## Acylcarnitines in human visceral white adipose tissue from lean adults

Visceral abdominal white adipose tissue from lean adults (BMI below 25) was pooled and analysed by HILIC LC-MS in positive ion mode, targeting acylcarnitines. Acylcarnitines carry fatty acyl groups into mitochondria for beta-oxidation. Short-chain forms also buffer acyl-CoA pools generated from amino acid and carbohydrate metabolism.

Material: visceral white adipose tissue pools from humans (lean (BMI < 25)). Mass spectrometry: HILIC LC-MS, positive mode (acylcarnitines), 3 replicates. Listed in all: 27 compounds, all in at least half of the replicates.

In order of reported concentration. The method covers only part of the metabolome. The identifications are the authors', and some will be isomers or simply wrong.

rank	compound
1	CAR 2:0
2	CAR 3:0
3	CAR 4:0
4	CAR 18:1
5	CAR 16:0
6	CAR 5:0
7	CAR 18:0
8	CAR 6:0
9	CAR 18:2
10	CAR 16:1
11	CAR 14:0
12	CAR 10:0
13	CAR 20:4
14	CAR 8:0
15	CAR 7:0
16	CAR 12:0
17	CAR 17:0
18	CAR 15:0
19	CAR 18:3
20	CAR 13:0
21	CAR 16:2
22	CAR 9:0
23	CAR 20:6
24	CAR 20:5
25	CAR 22:4
26	CAR 22:5
27	CAR 22:6

Acetylcarnitine is by far the most abundant species, and propionylcarnitine (CAR 3:0) makes up a substantial share as well; propionyl groups arise from branched-chain amino acid and odd-chain fatty acid breakdown. The most abundant long-chain forms are CAR 18:1 and CAR 16:0, while polyunsaturated species such as CAR 22:6 are at trace levels. The replicates are repeat analyses of a single pooled sample, not separate individuals.